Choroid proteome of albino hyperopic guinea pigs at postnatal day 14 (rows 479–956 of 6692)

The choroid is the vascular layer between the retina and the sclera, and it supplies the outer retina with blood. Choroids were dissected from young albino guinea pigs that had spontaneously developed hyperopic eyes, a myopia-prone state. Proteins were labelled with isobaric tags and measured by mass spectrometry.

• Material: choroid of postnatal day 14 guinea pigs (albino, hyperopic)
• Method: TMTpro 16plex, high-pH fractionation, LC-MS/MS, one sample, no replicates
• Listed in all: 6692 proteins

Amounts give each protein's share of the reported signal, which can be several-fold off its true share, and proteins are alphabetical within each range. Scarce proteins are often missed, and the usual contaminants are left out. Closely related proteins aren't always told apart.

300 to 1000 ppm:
• A0A286X9V2 – Ig-like domain-containing protein
• A0A286XHP4 – SCP2 domain-containing protein
• ABCC4 – Uncharacterized protein
• ABCD3 – ABC transporter domain-containing protein
• ABCE1 – Uncharacterized protein
• ACADL – Acyl-CoA dehydrogenase long chain
• ACADSB – Uncharacterized protein
• ACIN1 – SAP domain-containing protein
• ACSF2 – Uncharacterized protein
• Acsl1 – Uncharacterized protein
• ACTR1A – Uncharacterized protein
• ACTR2 – Actin-related protein 2
• ACTR3 – Uncharacterized protein
• ADAM10 – Uncharacterized protein
• ADH5 – S-(hydroxymethyl)glutathione dehydrogenase
• AGRN – Uncharacterized protein
• AHSA1 – Aha1_N domain-containing protein
• AIFM1 – Uncharacterized protein
• AKR7L – Aldo_ket_red domain-containing protein
• ALAD – Delta-aminolevulinic acid dehydratase
• Ambp – Uncharacterized protein
• ANK1 – Uncharacterized protein
• ANKFY1 – Uncharacterized protein
• Anp32a – LRRcap domain-containing protein
• Aox1 – Uncharacterized protein
• AP1G1 – AP-1 complex subunit gamma
• AP1M1 – MHD domain-containing protein
• AP3B1 – Uncharacterized protein
• AP3D1 – AP-3 complex subunit delta
• APEH – Peptidase_S9 domain-containing protein
• APEX1 – DNA-(apurinic or apyrimidinic site) lyase
• Apf – SERPIN domain-containing protein
• APOA1 – Apolipoprotein A-I
• APOA4 – Uncharacterized protein
• APOH – Uncharacterized protein
• ARAP1 – Uncharacterized protein
• ARF1 – Uncharacterized protein
• ARHGDIB – Uncharacterized protein
• ARHGEF2 – Uncharacterized protein
• ARPC5 – Actin-related protein 2/3 complex subunit 5
• ASAH1 – Uncharacterized protein
• Asl – Uncharacterized protein
• ASPH – TPR_REGION domain-containing protein
• ATL3 – GB1/RHD3-type G domain-containing protein
• ATP2B4 – Calcium-transporting ATPase
• ATP6V1B2 – Vacuolar proton pump subunit B
• BLVRB – NAD(P)-bd_dom domain-containing protein
• Bzw1 – W2 domain-containing protein
• C7 – Uncharacterized protein
• CAB39 – Uncharacterized protein
• CAPZA2 – F-actin-capping protein subunit alpha
• CAPZB – F-actin-capping protein subunit beta
• CAVIN2 – Uncharacterized protein
• CD109 – Uncharacterized protein
• CD2AP – Uncharacterized protein
• CDC42BPB – Uncharacterized protein
• CFL2 – ADF-H domain-containing protein
• CHMP4B – Uncharacterized protein
• CKAP5 – Uncharacterized protein
• CKB – Uncharacterized protein
• CKM – Uncharacterized protein
• Clic6 – Chloride intracellular channel protein
• CMAS – Uncharacterized protein
• CNN3 – Calponin
• CNP – 2',3'-cyclic-nucleotide 3'-phosphodiesterase
• COL1A1 – Collagen type I alpha 1 chain
• COL6A2 – Uncharacterized protein
• COLEC12 – C-type lectin domain-containing protein
• COPG1 – Coatomer subunit gamma
• CORO1A – Coronin
• CORO1B – Coronin
• CORO1C – Coronin
• CORO2B – Coronin
• CPNE1 – C2 domain-containing protein
• CPT1A – Uncharacterized protein
• CPT2 – Carn_acyltransf domain-containing protein
• CS – Citrate synthase
• CSAD – Uncharacterized protein
• CSDE1 – Cold shock domain-containing protein E1
• CSPG4 – Uncharacterized protein
• CTSC – Pept_C1 domain-containing protein
• CYB5R3 – NADH-cytochrome b5 reductase
• DCTN2 – Uncharacterized protein
• Dcxr – Uncharacterized protein
• DDX5 – Uncharacterized protein
• DEK – SAP domain-containing protein
• Dld – Dihydrolipoyl dehydrogenase
• DNAJC10 – DnaJ homolog subfamily C member 10
• DNAJC13 – DnaJ heat shock protein family (Hsp40) member C13
• DOCK7 – Dedicator of cytokinesis 7
• DPP3 – Dipeptidyl peptidase 3
• DYNC1LI1 – Uncharacterized protein
• EEF1B2 – Uncharacterized protein
• EEF1D – Uncharacterized protein
• EFEMP1 – Uncharacterized protein
• EGFR – Receptor protein-tyrosine kinase
• EIF2S2 – eIF2B_5 domain-containing protein
• EIF3B – Eukaryotic translation initiation factor 3 subunit B
• EIF3L – Eukaryotic translation initiation factor 3 subunit L
• EIF4A3 – Uncharacterized protein
• Eif4b – RRM domain-containing protein
• EIF4G2 – Eukaryotic translation initiation factor 4 gamma 2
• Eif5b – Tr-type G domain-containing protein
• EMC1 – EMC1_C domain-containing protein
• EPB41 – FERM domain-containing protein
• EPB41L1 – FERM domain-containing protein
• EPHX1 – Epoxide hydrolase
• EPS15L1 – Uncharacterized protein
• ERAP1 – Aminopeptidase
• ERC1 – FIP-RBD domain-containing protein
• ERP29 – Endoplasmic reticulum resident protein 29
• ESD – S-formylglutathione hydrolase
• ETFB – ETF domain-containing protein
• ETFDH – 4Fe-4S ferredoxin-type domain-containing protein
• F13A1 – TGc domain-containing protein
• FAM120A – Uncharacterized protein
• FARP1 – Uncharacterized protein
• FARSA – AA_TRNA_LIGASE_II domain-containing protein
• FBLN1 – Fibulin-1
• FBN2 – Uncharacterized protein
• FGA – Fibrinogen alpha chain
• FGB – Fibrinogen C-terminal domain-containing protein
• FGG – Fibrinogen C-terminal domain-containing protein
• FH – Uncharacterized protein
• FKBP5 – Peptidylprolyl isomerase
• FLII – Uncharacterized protein
• FLOT1 – PHB domain-containing protein
• FLOT2 – PHB domain-containing protein
• FMNL2 – Uncharacterized protein
• FXR1 – Uncharacterized protein
• GARS – Glycine--tRNA ligase
• GART – Trifunctional purine biosynthetic protein adenosine-3
• GDI1 – Rab GDP dissociation inhibitor
• GMPR2 – GMP reductase
• GMPS – Uncharacterized protein
• GNA13 – Uncharacterized protein
• Gnai1 – Uncharacterized protein
• GNAO1 – Uncharacterized protein
• GNB2 – WD_REPEATS_REGION domain-containing protein
• GOLGB1 – Uncharacterized protein
• GPC4 – Uncharacterized protein
• GPD1L – Glycerol-3-phosphate dehydrogenase
• GPD2 – Glycerol-3-phosphate dehydrogenase
• GSS – Glutathione synthetase
• GSTO1 – Uncharacterized protein
• GUCY1A1 – Guanylate cyclase domain-containing protein
• GUCY1B1 – Guanylate cyclase domain-containing protein
• GULP1 – PID domain-containing protein
• H0V4H8 – KH domain-containing protein
• H0V7Z8 – Calpastatin
• H2AFY2 – Core histone macro-H2A
• HADH – Uncharacterized protein
• HDGF – Uncharacterized protein
• HDGFL2 – PWWP domain-containing protein
• HGS – Hepatocyte growth factor-regulated tyrosine kinase substrate
• Hmgn2 – Uncharacterized protein
• HNRNPD – Heterogeneous nuclear ribonucleoprotein D
• Hnrnph1 – Uncharacterized protein
• Hnrnpul1 – Uncharacterized protein
• HPX – Hemopexin
• HYOU1 – Uncharacterized protein
• IARS2 – Isoleucyl-tRNA synthetase 2, mitochondrial
• IDH2 – Isocitrate dehydrogenase
• IDH3A – Isocitrate dehydrogenase
• IMPDH2 – Inosine-5'-monophosphate dehydrogenase
• Ipo5 – Importin N-terminal domain-containing protein
• ITGA7 – Integrin_alpha2 domain-containing protein
• ITGB5 – Integrin beta
• ITIH1 – Uncharacterized protein
• ITIH2 – Uncharacterized protein
• ITSN1 – Intersectin 1
• IVD – Uncharacterized protein
• KARS – Lysine--tRNA ligase
• KLKB1 – Uncharacterized protein
• KYAT3 – Aminotran_1_2 domain-containing protein
• LAMA2 – Uncharacterized protein
• LAMB2 – Uncharacterized protein
• LARS – Leucine--tRNA ligase, cytoplasmic
• LETM1 – Uncharacterized protein
• LIMA1 – LIM zinc-binding domain-containing protein
• LIMCH1 – Uncharacterized protein
• Lims1 – LIM and senescent cell antigen-like-containing domain protein
• LMCD1 – Uncharacterized protein
• LOC100713960 – Asparagine synthetase [glutamine-hydrolyzing]
• LOC100713990 – Histone H2B
• LOC100714326 – M20_dimer domain-containing protein
• LOC100723257 – Ethylmalonyl-CoA decarboxylase
• LOC100729580 – Sulfotransferase
• LOC100732436 – Guanine nucleotide-binding protein G(s) subunit alpha
• LOC106025698 – Large ribosomal subunit protein eL21
• LPP – Uncharacterized protein
• LRPAP1 – Uncharacterized protein
• LTBP4 – Uncharacterized protein
• LUM – LRRNT domain-containing protein
• MAPKAPK2 – Protein kinase domain-containing protein
• MARS – Uncharacterized protein
• MAT2A – S-adenosylmethionine synthase
• MAT2B – Methionine adenosyltransferase 2 subunit beta
• MECP2 – Methyl-CpG-binding protein 2
• MICAL1 – Uncharacterized protein
• MLEC – Malectin domain-containing protein
• MOXD1 – DOMON domain-containing protein
• MPP2 – Uncharacterized protein
• Mtap – S-methyl-5'-thioadenosine phosphorylase
• MYBBP1A – Uncharacterized protein
• Myh2 – Uncharacterized protein
• MYH7 – Uncharacterized protein
• MYO18A – Uncharacterized protein
• MYO1B – Uncharacterized protein
• MYO5A – Uncharacterized protein
• NAA15 – Uncharacterized protein
• NAMPT – Nicotinamide phosphoribosyltransferase
• NAPA – Uncharacterized protein
• NCAM1 – Uncharacterized protein
• NDUFA10 – NADH dehydrogenase [ubiquinone] 1 alpha subcomplex subunit 10, mitochondrial
• NDUFV1 – NADH dehydrogenase [ubiquinone] flavoprotein 1, mitochondrial
• NES – IF rod domain-containing protein
• NID1 – Uncharacterized protein
• NIT2 – CN hydrolase domain-containing protein
• NME2 – Nucleoside diphosphate kinase
• Nono – Uncharacterized protein
• NOP58 – NOP58 ribonucleoprotein
• NT5DC2 – Uncharacterized protein
• NUCB1 – Uncharacterized protein
• NUDC – CS domain-containing protein
• NUP93 – Nuclear pore complex protein Nup93
• OLFML3 – Olfactomedin-like domain-containing protein
• OXCT1 – Succinyl-CoA:3-ketoacid-coenzyme A transferase
• Pa2g4 – Peptidase_M24 domain-containing protein
• PACSIN2 – Uncharacterized protein
• PAFAH1B1 – Platelet-activating factor acetylhydrolase IB subunit alpha
• Paics – AIRC domain-containing protein
• PALLD – Uncharacterized protein
• PCBP1 – Uncharacterized protein
• PCMT1 – Protein-L-isoaspartate O-methyltransferase
• PCYOX1 – Prenylcys_lyase domain-containing protein
• PDGFRB – Platelet-derived growth factor receptor beta
• Pdha1 – Pyruvate dehydrogenase E1 component subunit alpha
• PDIA6 – Uncharacterized protein
• PDLIM5 – Uncharacterized protein
• PDLIM7 – Uncharacterized protein
• PDS5B – Uncharacterized protein
• PDXK – Phos_pyr_kin domain-containing protein
• Pebp1 – Uncharacterized protein
• PECAM1 – Uncharacterized protein
• PFAS – Glutamine amidotransferase type-1 domain-containing protein
• PFKL – ATP-dependent 6-phosphofructokinase
• PFKM – ATP-dependent 6-phosphofructokinase
• PHB2 – PHB domain-containing protein
• PI4KA – Uncharacterized protein
• PITPNB – Uncharacterized protein
• PLAA – Uncharacterized protein
• PLCB3 – 1-phosphatidylinositol 4,5-bisphosphate phosphodiesterase
• PLCD1 – Phosphoinositide phospholipase C
• PLOD1 – Fe2OG dioxygenase domain-containing protein
• Plvap – Uncharacterized protein
• PPFIBP1 – Uncharacterized protein
• PPID – Uncharacterized protein
• PPP1CA – Serine/threonine-protein phosphatase
• PPT1 – Uncharacterized protein
• Prkaca – Uncharacterized protein
• PRKAR2A – Uncharacterized protein
• PRKG1 – cGMP-dependent protein kinase
• PSAP – Prosaposin
• PSMA1 – Proteasome subunit alpha type
• PSMA5 – Proteasome subunit alpha type
• PSMA7 – Proteasome endopeptidase complex
• PSMB1 – Proteasome subunit beta
• PSMB5 – Proteasome subunit beta
• PSMC3 – AAA domain-containing protein
• PSMC5 – AAA domain-containing protein
• PSMC6 – AAA domain-containing protein
• PSMD11 – PCI domain-containing protein
• PSMD5 – Uncharacterized protein
• PSMD6 – PCI domain-containing protein
• PTBP1 – Uncharacterized protein
• PTK7 – Uncharacterized protein
• PTPN11 – Tyrosine-protein phosphatase non-receptor type
• Q5TYM3 – Decay-accelerating factor (GDab-SEC)
• QARS – Glutamine--tRNA ligase
• RAB10 – Uncharacterized protein
• RAB7A – Uncharacterized protein
• Rap1b – Uncharacterized protein
• RAP1GDS1 – Uncharacterized protein
• RBBP4 – WD_REPEATS_REGION domain-containing protein
• Rcn1 – Uncharacterized protein
• RDH5 – Uncharacterized protein
• RHOA – Uncharacterized protein
• RPE65 – Uncharacterized protein
• RPL10A – Ribosomal protein
• RPL12 – Uncharacterized protein
• Rpl24 – TRASH domain-containing protein
• RPL31 – Uncharacterized protein
• RPL4 – Ribos_L4_asso_C domain-containing protein
• RPL6 – 60S ribosomal protein L6
• Rpl7a – Ribosomal_L7Ae domain-containing protein
• RPL8 – Ribosomal_L2_C domain-containing protein
• RPN2 – Dolichyl-diphosphooligosaccharide--protein glycosyltransferase subunit 2
• RPS10-NUDT3 – S10_plectin domain-containing protein
• RPS11 – Ribosomal_S17_N domain-containing protein
• Rps16 – Uncharacterized protein
• Rps2 – S5 DRBM domain-containing protein
• RPS5 – Ribosomal_S7 domain-containing protein
• RPS6KA3 – Non-specific serine/threonine protein kinase
• RPSA – 40S ribosomal protein SA
• RTRAF – Uncharacterized protein
• RUVBL2 – RuvB-like helicase
• SACM1L – SAC domain-containing protein
• SDHB – Succinate dehydrogenase [ubiquinone] iron-sulfur subunit, mitochondrial
• Sec24c – SEC24 homolog C, COPII coat complex component
• Sept5 – Septin-type G domain-containing protein
• SERPINB1 – SERPIN domain-containing protein
• SERPIND1 – SERPIN domain-containing protein
• SF3A1 – Uncharacterized protein
• SF3B2 – SAP domain-containing protein
• Sfpq – RRM domain-containing protein
• SH3BGRL3 – Glutaredoxin domain-containing protein
• SHMT2 – Serine hydroxymethyltransferase
• SLC25A11 – Uncharacterized protein
• SLC9A3R2 – Na(+)/H(+) exchange regulatory cofactor NHE-RF
• SMARCA5 – Uncharacterized protein
• SMOC1 – Uncharacterized protein
• SMU1 – Uncharacterized protein
• SNX5 – Sorting nexin
• SNX6 – Sorting nexin
• SORL1 – Uncharacterized protein
• SPAG9 – Uncharacterized protein
• SRRM2 – CTD domain-containing protein
• Srsf1 – Uncharacterized protein
• SRSF4 – Uncharacterized protein
• STT3A – Uncharacterized protein
• STXBP3 – Uncharacterized protein
• SUCLA2 – Succinate--CoA ligase
• SUCLG2 – Succinate--CoA ligase
• SUGP2 – Uncharacterized protein
• SUN2 – SUN domain-containing protein
• SUSD2 – Uncharacterized protein
• SVIL – HP domain-containing protein
• SYNCRIP – Uncharacterized protein
• SYNPO2 – PDZ domain-containing protein
• TAGLN2 – Transgelin
• TARS – AA_TRNA_LIGASE_II domain-containing protein
• TES – Testis derived transcript
• TFAM – Uncharacterized protein
• TGFBI – Uncharacterized protein
• Tgm2 – TGc domain-containing protein
• Tjp2 – Uncharacterized protein
• TM9SF2 – Transmembrane 9 superfamily member
• TMOD3 – Uncharacterized protein
• TMSB4Y – Thymosin beta
• TNS2 – Uncharacterized protein
• TNS3 – Uncharacterized protein
• TOMM70 – TPR_REGION domain-containing protein
• TPM1 – Uncharacterized protein
• TPP2 – Uncharacterized protein
• Triobp – PH domain-containing protein
• TTC38 – Uncharacterized protein
• TTR – Transthyretin
• TUFM – Elongation factor Tu
• TXNL1 – Uncharacterized protein
• UACA – ANK_REP_REGION domain-containing protein
• UBA2 – SUMO-activating enzyme subunit 2
• UPF1 – Uncharacterized protein
• UQCRC1 – Uncharacterized protein
• UQCRC2 – Uncharacterized protein
• USP7 – Uncharacterized protein
• USP9X – USP domain-containing protein
• VAPA – MSP domain-containing protein
• VAT1 – PKS_ER domain-containing protein
• VAT1L – PKS_ER domain-containing protein
• VCAM1 – Uncharacterized protein
• VPS13C – Vacuolar protein sorting 13 homolog C
• XPNPEP2 – Uncharacterized protein
• XPO7 – Exportin 7
• YES1 – Tyrosine-protein kinase
• YWHAH – 14_3_3 domain-containing protein
• ZNF185 – LIM zinc-binding domain-containing protein

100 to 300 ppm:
• ACADM – Uncharacterized protein
• ALDH3A2 – Aldehyde dehydrogenase
• AMPD2 – AMP deaminase
• AP1B1 – AP complex subunit beta
• APPL1 – Uncharacterized protein
• ATP2A1 – Calcium-transporting ATPase
• ATP6V0A1 – V-type proton ATPase subunit a
• AZGP1 – Ig-like domain-containing protein
• BCLAF1 – Uncharacterized protein
• BLMH – Uncharacterized protein
• C2 – Uncharacterized protein
• CAPG – Uncharacterized protein
• CAPZA1 – F-actin-capping protein subunit alpha
• CDC37 – Uncharacterized protein
• COL18A1 – Collagen type XVIII alpha 1 chain
• COPS2 – PCI domain-containing protein
• CPNE3 – Uncharacterized protein
• CUL2 – CULLIN_2 domain-containing protein
• CUL3 – CULLIN_2 domain-containing protein
• DDOST – Dolichyl-diphosphooligosaccharide--protein glycosyltransferase 48 kDa subunit
• DIAPH1 – Uncharacterized protein
• Dnaja2 – Uncharacterized protein
• DSTN – ADF-H domain-containing protein
• ECHS1 – Uncharacterized protein
• EIF2S1 – S1 motif domain-containing protein
• EIF2S3B – Tr-type G domain-containing protein
• EIF3J – Eukaryotic translation initiation factor 3 subunit J
• Eif5a – Eukaryotic translation initiation factor 5A
• EML2 – EMAP like 2
• EPS15 – Uncharacterized protein
• ERP44 – Thioredoxin domain-containing protein
• ESYT2 – Extended synaptotagmin 2
• FBLN2 – Fibulin 2
• FBLN5 – Uncharacterized protein
• FETUB – Uncharacterized protein
• GDA – Guanine deaminase
• HDGFL3 – PWWP domain-containing protein
• HEBP1 – Uncharacterized protein
• HEXB – Uncharacterized protein
• IDH3B – Isocitrate dehydrogenase
• IMPA1 – Inositol-1-monophosphatase
• IPO7 – Importin N-terminal domain-containing protein
• ITGA3 – Integrin_alpha2 domain-containing protein
• KCTD12 – BTB domain-containing protein
• Klc1 – Uncharacterized protein
• LASP1 – Uncharacterized protein
• LIN7C – Protein lin-7 homolog
• LIPE – Uncharacterized protein
• MAPK1 – Mitogen-activated protein kinase
• Mapre1 – Uncharacterized protein
• MMUT – B12-binding domain-containing protein
• MPP6 – Uncharacterized protein
• NEO1 – Uncharacterized protein
• NHLRC2 – Thioredoxin domain-containing protein
• NID2 – Uncharacterized protein
• NUB1 – Negative regulator of ubiquitin like proteins 1
• OLA1 – Obg-like ATPase 1
• OSBP – Oxysterol binding protein
• PEPD – AMP_N domain-containing protein
• PICALM – ENTH domain-containing protein
• PLIN3 – Perilipin
• POLR2B – DNA-directed RNA polymerase subunit beta
• PPM1A – PPM-type phosphatase domain-containing protein
• PPP2CA – Serine/threonine-protein phosphatase
• PROS1 – Uncharacterized protein
• PSMA4 – Proteasome subunit alpha type
• PSMA6 – Proteasome subunit alpha type
• PSMC2 – AAA domain-containing protein
• PSPC1 – Uncharacterized protein
• PTGES3 – CS domain-containing protein
• PURB – Purine rich element binding protein B
• RAB2B – Uncharacterized protein
• RBBP9 – Uncharacterized protein
• RBM14 – Uncharacterized protein
• RCC2 – Uncharacterized protein
• Rpl18a – 60S ribosomal protein L18a
• RPL34 – Uncharacterized protein
• RPS19 – Uncharacterized protein
• RPS9 – S4 RNA-binding domain-containing protein
• RUVBL1 – RuvB-like helicase
• SAE1 – ThiF domain-containing protein
• SARS – AA_TRNA_LIGASE_II domain-containing protein
• SCIN – Uncharacterized protein
• SEC23IP – Uncharacterized protein
• SMARCC2 – Uncharacterized protein
• SRI – Uncharacterized protein
• STAT3 – Signal transducer and activator of transcription
• STOM – PHB domain-containing protein
• SUPT5H – Transcription elongation factor SPT5
• TCEA1 – Uncharacterized protein
• Thumpd1 – THUMP domain-containing protein
• TMED2 – GOLD domain-containing protein
• TOR1AIP1 – Uncharacterized protein
• TWF2 – Uncharacterized protein
• TXNRD1 – Uncharacterized protein
• UBTF – Uncharacterized protein
• VAPB – MSP domain-containing protein
• VBP1 – Prefoldin subunit 3
• VNN1 – CN hydrolase domain-containing protein
• VPS26A – VPS26, retromer complex component A
• YWHAB – 14_3_3 domain-containing protein